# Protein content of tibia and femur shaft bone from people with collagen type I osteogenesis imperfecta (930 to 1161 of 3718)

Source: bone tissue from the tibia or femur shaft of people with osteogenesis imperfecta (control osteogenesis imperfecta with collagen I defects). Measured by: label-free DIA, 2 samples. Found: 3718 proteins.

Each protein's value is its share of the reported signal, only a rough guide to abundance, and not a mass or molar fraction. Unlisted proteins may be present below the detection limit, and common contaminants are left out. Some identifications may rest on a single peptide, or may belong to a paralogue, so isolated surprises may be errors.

| rank | gene name | description | abundance (ppm) | detected in |
| --- | --- | --- | --- | --- |
| 930 | ACAA2 | 3-ketoacyl-CoA thiolase, mitochondrial | 22 | 2/2 |
| 931 | RPS3A | Small ribosomal subunit protein eS1 | 22 | 2/2 |
| 932 | SNRPC | U1 small nuclear ribonucleoprotein C | 22 | 2/2 |
| 933 | STT3A | Dolichyl-diphosphooligosaccharide--protein glycosyltransferase subunit STT3A | 22 | 1/2 |
| 934 | CD99 | CD99 antigen | 22 | 1/2 |
| 935 | RNASE6 | Ribonuclease K6 | 22 | 2/2 |
| 936 | SFPQ | Splicing factor, proline- and glutamine-rich | 22 | 1/2 |
| 937 | FGFR1 | Fibroblast growth factor receptor 1 | 22 | 2/2 |
| 938 | PFDN1 | Prefoldin subunit 1 | 22 | 1/2 |
| 939 | C8orf82 | UPF0598 protein C8orf82 | 22 | 2/2 |
| 940 | CORO1B | Coronin-1B | 22 | 1/2 |
| 941 | ATP5MK | ATP synthase F(0) complex subunit k, mitochondrial | 22 | 1/2 |
| 942 | SNTB2 | Beta-2-syntrophin | 22 | 2/2 |
| 943 | CTNNA1 | Catenin alpha-1 | 22 | 2/2 |
| 944 | SLC8A3 | Sodium/calcium exchanger 3 | 22 | 2/2 |
| 945 | NDUFA3 | NADH dehydrogenase [ubiquinone] 1 alpha subcomplex subunit 3 | 22 | 2/2 |
| 946 | CCT2 | T-complex protein 1 subunit beta | 21 | 1/2 |
| 947 | FAU | Ubiquitin-like FUBI-ribosomal protein eS30 fusion protein | 21 | 2/2 |
| 948 | HLA-DRA | HLA class II histocompatibility antigen, DR alpha chain | 21 | 1/2 |
| 949 | SACM1L | Phosphatidylinositol-3-phosphatase SAC1 | 21 | 1/2 |
| 950 | MCEE | Methylmalonyl-CoA epimerase, mitochondrial | 21 | 2/2 |
| 951 | PLXNB2 | Plexin-B2 | 21 | 1/2 |
| 952 | RPL5 | Large ribosomal subunit protein uL18 | 21 | 1/2 |
| 953 | HCFC1 | Host cell factor 1 | 21 | 2/2 |
| 954 | CAPN1 | Calpain-1 catalytic subunit | 21 | 1/2 |
| 955 | UQCRC1 | Cytochrome b-c1 complex subunit 1, mitochondrial | 21 | 1/2 |
| 956 | COMP | Cartilage oligomeric matrix protein | 21 | 1/2 |
| 957 | MRC1 | Macrophage mannose receptor 1 | 21 | 1/2 |
| 958 | ATP5F1C | ATP synthase F(1) complex subunit gamma, mitochondrial | 21 | 1/2 |
| 959 | OSTF1 | Osteoclast-stimulating factor 1 | 21 | 2/2 |
| 960 | AAMDC | Mth938 domain-containing protein | 21 | 2/2 |
| 961 | LAMTOR3 | Ragulator complex protein LAMTOR3 | 21 | 2/2 |
| 962 | RBFOX2 | RNA binding protein fox-1 homolog 2 | 21 | 2/2 |
| 963 | RAB35 | Ras-related protein Rab-35 | 21 | 1/2 |
| 964 | RIDA | 2-iminobutanoate/2-iminopropanoate deaminase | 21 | 1/2 |
| 965 | LMNB2 | Lamin-B2 | 21 | 1/2 |
| 966 | NES | Nestin | 21 | 2/2 |
| 967 | SAMHD1 | Deoxynucleoside triphosphate triphosphohydrolase SAMHD1 | 21 | 1/2 |
| 968 | UGGT1 | UDP-glucose:glycoprotein glucosyltransferase 1 | 21 | 1/2 |
| 969 | FABP3 | Fatty acid-binding protein, heart | 21 | 1/2 |
| 970 | VAMP5 | Vesicle-associated membrane protein 5 | 21 | 2/2 |
| 971 | AP1B1 | AP-1 complex subunit beta-1 | 20 | 1/2 |
| 972 | LMNB1 | Lamin-B1 | 20 | 1/2 |
| 973 | SLC3A2 | Amino acid transporter heavy chain SLC3A2 | 20 | 2/2 |
| 974 | CAMK2D | Calcium/calmodulin-dependent protein kinase type II subunit delta | 20 | 1/2 |
| 975 | PSMB8 | Proteasome subunit beta type-8 | 20 | 1/2 |
| 976 | TNNT1 | Troponin T, slow skeletal muscle | 20 | 1/2 |
| 977 | IDH1 | Isocitrate dehydrogenase [NADP] cytoplasmic | 20 | 1/2 |
| 978 | GNS | N-acetylglucosamine-6-sulfatase | 20 | 2/2 |
| 979 | HAGH | Hydroxyacylglutathione hydrolase, mitochondrial | 20 | 1/2 |
| 980 | PPIL1 | Peptidyl-prolyl cis-trans isomerase-like 1 | 20 | 2/2 |
| 981 | SGSH | N-sulphoglucosamine sulphohydrolase | 20 | 1/2 |
| 982 | YWHAG | 14-3-3 protein gamma | 20 | 1/2 |
| 983 | HNRNPUL2 | Heterogeneous nuclear ribonucleoprotein U-like protein 2 | 20 | 2/2 |
| 984 | SRSF7 | Serine/arginine-rich splicing factor 7 | 20 | 2/2 |
| 985 | IGFBP3 | Insulin-like growth factor-binding protein 3 | 20 | 2/2 |
| 986 | AP2A1 | AP-2 complex subunit alpha-1 | 20 | 1/2 |
| 987 | CRIP1 | Cysteine-rich protein 1 | 20 | 1/2 |
| 988 | ACTN2 | Alpha-actinin-2 | 20 | 1/2 |
| 989 | CNRIP1 | CB1 cannabinoid receptor-interacting protein 1 | 20 | 2/2 |
| 990 | PGM3 | Phosphoacetylglucosamine mutase | 20 | 1/2 |
| 991 | CILP2 | Cartilage intermediate layer protein 2 | 20 | 1/2 |
| 992 | PTPA | Serine/threonine-protein phosphatase 2A activator | 20 | 2/2 |
| 993 | C4A | Complement C4-A | 20 | 1/2 |
| 994 | PSMA2 | Proteasome subunit alpha type-2 | 20 | 2/2 |
| 995 | SNRPB2 | U2 small nuclear ribonucleoprotein B'' | 20 | 2/2 |
| 996 | QSOX1 | Sulfhydryl oxidase 1 | 20 | 2/2 |
| 997 | SCCPDH | Saccharopine dehydrogenase-like oxidoreductase | 20 | 1/2 |
| 998 | LSM3 | U6 snRNA-associated Sm-like protein LSm3 | 20 | 1/2 |
| 999 | HK1 | Hexokinase-1 | 20 | 1/2 |
| 1000 | ECHS1 | Enoyl-CoA hydratase, mitochondrial | 20 | 2/2 |
| 1001 | DAG1 | Dystroglycan 1 | 20 | 2/2 |
| 1002 | RPS13 | Small ribosomal subunit protein uS15 | 20 | 2/2 |
| 1003 | PDCD5 | Programmed cell death protein 5 | 20 | 2/2 |
| 1004 | NRAP | Nebulin-related-anchoring protein | 19 | 2/2 |
| 1005 | EPHX1 | Epoxide hydrolase 1 | 19 | 1/2 |
| 1006 | NDUFS1 | NADH-ubiquinone oxidoreductase 75 kDa subunit, mitochondrial | 19 | 2/2 |
| 1007 | EIF3CL | Eukaryotic translation initiation factor 3 subunit C-like protein | 19 | 2/2 |
| 1008 | LSM6 | U6 snRNA-associated Sm-like protein LSm6 | 19 | 2/2 |
| 1009 | RAB10 | Ras-related protein Rab-10 | 19 | 2/2 |
| 1010 | ENG | Endoglin | 19 | 1/2 |
| 1011 | GET3 | ATPase GET3 | 19 | 2/2 |
| 1012 | MARCKSL1 | MARCKS-related protein | 19 | 2/2 |
| 1013 | PDLIM3 | PDZ and LIM domain protein 3 | 19 | 2/2 |
| 1014 | LCN2 | Neutrophil gelatinase-associated lipocalin | 19 | 2/2 |
| 1015 | EMG1 | Ribosomal RNA small subunit methyltransferase NEP1 | 19 | 2/2 |
| 1016 | LMAN1 | Protein ERGIC-53 | 19 | 1/2 |
| 1017 | CLIC4 | Chloride intracellular channel protein 4 | 19 | 1/2 |
| 1018 | PON1 | Serum paraoxonase/arylesterase 1 | 19 | 2/2 |
| 1019 | TMEM43 | Transmembrane protein 43 | 19 | 2/2 |
| 1020 | SRM | Spermidine synthase | 19 | 1/2 |
| 1021 | SLC25A13 | Electrogenic aspartate/glutamate antiporter SLC25A13, mitochondrial | 19 | 2/2 |
| 1022 | EIF4H | Eukaryotic translation initiation factor 4H | 19 | 2/2 |
| 1023 | RPS5 | Small ribosomal subunit protein uS7 | 19 | 1/2 |
| 1024 | EIF3F | Eukaryotic translation initiation factor 3 subunit F | 19 | 2/2 |
| 1025 | HNRNPAB | Heterogeneous nuclear ribonucleoprotein A/B | 19 | 2/2 |
| 1026 | TPT1 | Translationally-controlled tumor protein | 19 | 2/2 |
| 1027 | ABHD14B | Putative protein-lysine deacylase ABHD14B | 19 | 2/2 |
| 1028 | ERGIC3 | Endoplasmic reticulum-Golgi intermediate compartment protein 3 | 19 | 2/2 |
| 1029 | ALDOC | Fructose-bisphosphate aldolase C | 19 | 2/2 |
| 1030 | RCN1 | Reticulocalbin-1 | 18 | 1/2 |
| 1031 | NDUFA7 | NADH dehydrogenase [ubiquinone] 1 alpha subcomplex subunit 7 | 18 | 2/2 |
| 1032 | P4HA2 | Prolyl 4-hydroxylase subunit alpha-2 | 18 | 2/2 |
| 1033 | GGH | Gamma-glutamyl hydrolase | 18 | 2/2 |
| 1034 | KANK2 | KN motif and ankyrin repeat domain-containing protein 2 | 18 | 1/2 |
| 1035 | STIP1 | Stress-induced-phosphoprotein 1 | 18 | 2/2 |
| 1036 | STAT2 | Signal transducer and activator of transcription 2 | 18 | 2/2 |
| 1037 | ZNF534 | Zinc finger protein 534 | 18 | 1/2 |
| 1038 | C1S | Complement C1s subcomponent | 18 | 2/2 |
| 1039 | COTL1 | Coactosin-like protein | 18 | 1/2 |
| 1040 | CBR1 | Carbonyl reductase [NADPH] 1 | 18 | 1/2 |
| 1041 | PGRMC1 | Membrane-associated progesterone receptor component 1 | 18 | 2/2 |
| 1042 | BRAF | Serine/threonine-protein kinase B-raf | 18 | 1/2 |
| 1043 | SLK | STE20-like serine/threonine-protein kinase | 18 | 2/2 |
| 1044 | EEF1E1 | Eukaryotic translation elongation factor 1 epsilon-1 | 18 | 2/2 |
| 1045 | MYH1 | Myosin-1 | 18 | 2/2 |
| 1046 | ANO5 | Anoctamin-5 | 18 | 2/2 |
| 1047 | CS | Citrate synthase, mitochondrial | 18 | 2/2 |
| 1048 | MYH4 | Myosin-4 | 18 | 2/2 |
| 1049 | COPB1 | Coatomer subunit beta | 18 | 1/2 |
| 1050 | SERPINA5 | Plasma serine protease inhibitor | 18 | 2/2 |
| 1051 | LAMP2 | Lysosome-associated membrane glycoprotein 2 | 18 | 2/2 |
| 1052 | ATP5MJ | ATP synthase F(0) complex subunit j, mitochondrial | 18 | 1/2 |
| 1053 | TIMM13 | Mitochondrial import inner membrane translocase subunit Tim13 | 18 | 2/2 |
| 1054 | SF3B1 | Splicing factor 3B subunit 1 | 18 | 1/2 |
| 1055 | PTMS | Parathymosin | 18 | 2/2 |
| 1056 | CCT7 | T-complex protein 1 subunit eta | 18 | 1/2 |
| 1057 | PPIH | Peptidyl-prolyl cis-trans isomerase H | 18 | 2/2 |
| 1058 | RPS27L | Ribosomal protein eS27-like | 18 | 1/2 |
| 1059 | SNX2 | Sorting nexin-2 | 18 | 1/2 |
| 1060 | PFKL | ATP-dependent 6-phosphofructokinase, liver type | 18 | 1/2 |
| 1061 | LAMB1 | Laminin subunit beta-1 | 18 | 1/2 |
| 1062 | AKAP12 | A-kinase anchor protein 12 | 17 | 2/2 |
| 1063 | LAMTOR2 | Ragulator complex protein LAMTOR2 | 17 | 1/2 |
| 1064 | NNT | NAD(P) transhydrogenase, mitochondrial | 17 | 2/2 |
| 1065 | SF3B6 | Splicing factor 3B subunit 6 | 17 | 2/2 |
| 1066 | PCBP3 | Poly(rC)-binding protein 3 | 17 | 1/2 |
| 1067 | ERP44 | Endoplasmic reticulum resident protein 44 | 17 | 1/2 |
| 1068 | PSMC2 | 26S proteasome regulatory subunit 7 | 17 | 1/2 |
| 1069 | PSMD6 | 26S proteasome non-ATPase regulatory subunit 6 | 17 | 1/2 |
| 1070 | PDCD6IP | Programmed cell death 6-interacting protein | 17 | 1/2 |
| 1071 | RUVBL2 | RuvB-like 2 | 17 | 2/2 |
| 1072 | SLC25A1 | Tricarboxylate transport protein, mitochondrial | 17 | 1/2 |
| 1073 | HAPLN3 | Hyaluronan and proteoglycan link protein 3 | 17 | 2/2 |
| 1074 | PTBP3 | Polypyrimidine tract-binding protein 3 | 17 | 1/2 |
| 1075 | GPR89A | Golgi pH regulator A | 17 | 2/2 |
| 1076 | LPP | Lipoma-preferred partner | 17 | 1/2 |
| 1077 | LAMA5 | Laminin subunit alpha-5 | 17 | 2/2 |
| 1078 | GLB1 | Beta-galactosidase | 17 | 2/2 |
| 1079 | BGLAP | Osteocalcin | 17 | 1/2 |
| 1080 | ARPC2 | Actin-related protein 2/3 complex subunit 2 | 17 | 1/2 |
| 1081 | CPNE1 | Copine-1 | 17 | 2/2 |
| 1082 | LAP3 | Cytosol aminopeptidase | 17 | 1/2 |
| 1083 | GLRX | Glutaredoxin-1 | 17 | 2/2 |
| 1084 | OLA1 | Obg-like ATPase 1 | 17 | 2/2 |
| 1085 | VASP | Vasodilator-stimulated phosphoprotein | 17 | 2/2 |
| 1086 | RARS1 | Arginine--tRNA ligase, cytoplasmic | 17 | 1/2 |
| 1087 | HDGF | Hepatoma-derived growth factor | 17 | 2/2 |
| 1088 | RPL36A | Large ribosomal subunit protein eL42 | 17 | 1/2 |
| 1089 | NAGK | N-acetyl-D-glucosamine kinase | 17 | 2/2 |
| 1090 | MBNL2 | Muscleblind-like protein 2 | 17 | 2/2 |
| 1091 | GATD3B | Glutamine amidotransferase-like class 1 domain-containing protein 3B, mitochondrial | 17 | 1/2 |
| 1092 | MYH11 | Myosin-11 | 17 | 2/2 |
| 1093 | AP2M1 | AP-2 complex subunit mu | 17 | 1/2 |
| 1094 | PCMT1 | Protein-L-isoaspartate(D-aspartate) O-methyltransferase | 17 | 1/2 |
| 1095 | NCSTN | Nicastrin | 17 | 2/2 |
| 1096 | CDH1 | Cadherin-1 | 16 | 2/2 |
| 1097 | KPNB1 | Importin subunit beta-1 | 16 | 1/2 |
| 1098 | MSRB3 | Methionine-R-sulfoxide reductase B3 | 16 | 2/2 |
| 1099 | ECM1 | Extracellular matrix protein 1 | 16 | 2/2 |
| 1100 | HSD17B4 | Peroxisomal multifunctional enzyme type 2 | 16 | 2/2 |
| 1101 | MANF | Mesencephalic astrocyte-derived neurotrophic factor | 16 | 1/2 |
| 1102 | LTF | Lactotransferrin | 16 | 2/2 |
| 1103 | MTDH | Protein LYRIC | 16 | 2/2 |
| 1104 | COX7A2L | Cytochrome c oxidase subunit 7A2-like, mitochondrial | 16 | 2/2 |
| 1105 | TMED7 | Transmembrane emp24 domain-containing protein 7 | 16 | 1/2 |
| 1106 | SELENOP | Selenoprotein P | 16 | 2/2 |
| 1107 | TGFB2 | Transforming growth factor beta-2 proprotein | 16 | 2/2 |
| 1108 | GNAS | Guanine nucleotide-binding protein G(s) subunit alpha isoforms short | 16 | 2/2 |
| 1109 | LTBP2 | Latent-transforming growth factor beta-binding protein 2 | 16 | 2/2 |
| 1110 | LAMTOR1 | Ragulator complex protein LAMTOR1 | 16 | 2/2 |
| 1111 | DDX3X | ATP-dependent RNA helicase DDX3X | 16 | 2/2 |
| 1112 | RPS24 | Small ribosomal subunit protein eS24 | 16 | 2/2 |
| 1113 | S100A6 | Protein S100-A6 | 16 | 1/2 |
| 1114 | PSMC1 | 26S proteasome regulatory subunit 4 | 16 | 1/2 |
| 1115 | CNDP2 | Cytosolic non-specific dipeptidase | 16 | 2/2 |
| 1116 | SYNJ2BP | Synaptojanin-2-binding protein | 16 | 2/2 |
| 1117 | C6 | Complement component C6 | 16 | 2/2 |
| 1118 | SRPX2 | Sushi repeat-containing protein SRPX2 | 16 | 2/2 |
| 1119 | CXCL12 | Stromal cell-derived factor 1 | 16 | 2/2 |
| 1120 | MGST2 | Microsomal glutathione S-transferase 2 | 16 | 2/2 |
| 1121 | C1R | Complement C1r subcomponent | 16 | 1/2 |
| 1122 | PSMD8 | 26S proteasome non-ATPase regulatory subunit 8 | 16 | 1/2 |
| 1123 | HABP2 | Factor VII-activating protease | 16 | 1/2 |
| 1124 | STAT3 | Signal transducer and activator of transcription 3 | 16 | 1/2 |
| 1125 | GPX7 | Glutathione peroxidase 7 | 16 | 2/2 |
| 1126 | NIT1 | Deaminated glutathione amidase | 16 | 1/2 |
| 1127 | DEFA5 | Defensin alpha 5 | 16 | 2/2 |
| 1128 | BANF1 | Barrier-to-autointegration factor | 16 | 2/2 |
| 1129 | ACP2 | Lysosomal acid phosphatase | 16 | 1/2 |
| 1130 | GREM1 | Gremlin-1 | 16 | 2/2 |
| 1131 | HNRNPR | Heterogeneous nuclear ribonucleoprotein R | 16 | 2/2 |
| 1132 | MYOZ1 | Myozenin-1 | 16 | 1/2 |
| 1133 | UBQLN2 | Ubiquilin-2 | 16 | 2/2 |
| 1134 | CMPK1 | UMP-CMP kinase | 16 | 2/2 |
| 1135 | IGSF8 | Immunoglobulin superfamily member 8 | 16 | 2/2 |
| 1136 | GOLGA3 | Golgin subfamily A member 3 | 16 | 1/2 |
| 1137 | GCA | Grancalcin | 16 | 1/2 |
| 1138 | ZNF207 | BUB3-interacting and GLEBS motif-containing protein ZNF207 | 16 | 2/2 |
| 1139 | ELANE | Neutrophil elastase | 16 | 2/2 |
| 1140 | SH3PXD2B | SH3 and PX domain-containing protein 2B | 16 | 1/2 |
| 1141 | PLS1 | Plastin-1 | 15 | 1/2 |
| 1142 | BACC1 | BPTF-associated chromatin complex component 1 | 15 | 2/2 |
| 1143 | NONO | Non-POU domain-containing octamer-binding protein | 15 | 1/2 |
| 1144 | DUT | Deoxyuridine 5'-triphosphate nucleotidohydrolase, mitochondrial | 15 | 1/2 |
| 1145 | UQCRFS1 | Cytochrome b-c1 complex subunit Rieske, mitochondrial | 15 | 1/2 |
| 1146 | GOLIM4 | Golgi integral membrane protein 4 | 15 | 2/2 |
| 1147 | MAPRE1 | Microtubule-associated protein RP/EB family member 1 | 15 | 1/2 |
| 1148 | NDUFB3 | NADH dehydrogenase [ubiquinone] 1 beta subcomplex subunit 3 | 15 | 1/2 |
| 1149 | CAVIN3 | Caveolae-associated protein 3 | 15 | 1/2 |
| 1150 | BAG6 | Large proline-rich protein BAG6 | 15 | 2/2 |
| 1151 | GORASP2 | Golgi reassembly-stacking protein 2 | 15 | 1/2 |
| 1152 | APOL1 | Apolipoprotein L1 | 15 | 2/2 |
| 1153 | IMMT | MICOS complex subunit MIC60 | 15 | 2/2 |
| 1154 | TINAGL1 | Tubulointerstitial nephritis antigen-like | 15 | 2/2 |
| 1155 | SFRP4 | Secreted frizzled-related protein 4 | 15 | 2/2 |
| 1156 | ETFB | Electron transfer flavoprotein subunit beta | 15 | 1/2 |
| 1157 | PF4 | Platelet factor 4 | 15 | 2/2 |
| 1158 | CLTA | Clathrin light chain A | 15 | 2/2 |
| 1159 | ENPP1 | Ectonucleotide pyrophosphatase/phosphodiesterase family member 1 | 15 | 1/2 |
| 1160 | PGM1 | Phosphoglucomutase-1 | 15 | 1/2 |
| 1161 | PARP1 | Poly [ADP-ribose] polymerase 1 | 15 | 2/2 |